**Macaca mulatta Prolyl endopeptidase (PREP) [F6ZLE6]**

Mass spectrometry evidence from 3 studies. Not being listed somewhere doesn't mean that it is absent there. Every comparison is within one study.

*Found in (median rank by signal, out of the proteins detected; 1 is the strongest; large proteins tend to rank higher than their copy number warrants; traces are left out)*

dorsolateral prefrontal cortex — #87 of 1100 (1 study)
primary visual cortex — #130 of 1200 (1 study)
frontal pole — #780 of 6000 (1 study)
hippocampus — #800 of 5800 (1 study)
skin of back — #810 of 5300 (1 study)
supramarginal gyrus — #870 of 6200 (1 study)
heart — #670 of 3300 (1 study)
skeletal muscle — #560 of 2000 (1 study)
seminal plasma — #510 of 1600 (1 study)
superior temporal gyrus — #990 of 6000 (1 study)
aortic arch — #910 of 4800 (1 study)
pituitary gland — #1100 of 7200 (1 study)
spleen — #1100 of 6400 (1 study)
uterus — #970 of 4800 (1 study)
cecum — #1100 of 6500 (1 study)
hypothalamus — #1100 of 6100 (1 study)
fallopian tube — #1200 of 6400 (1 study)
ovary — #980 of 4400 (1 study)
thymus — #1200 of 6800 (1 study)
femoral artery — #880 of 3500 (1 study)
stomach — #1200 of 6600 (1 study)
lung — #1300 of 6200 (1 study)
adrenal gland — #1400 of 7100 (1 study)
pancreas — #1200 of 5300 (1 study)
duodenum — #1300 of 5900 (1 study)
kidney — #1500 of 5900 (1 study)
thyroid gland — #1400 of 5000 (1 study)
entorhinal cortex — #690 of 1300 (1 study)
ileocecum — #1500 of 5300 (1 study)
femoral vein — #1200 of 3300 (1 study)
carotid artery — #1600 of 4500 (1 study)
facial skin — #1400 of 3400 (1 study)
liver — #1900 of 4900 (1 study)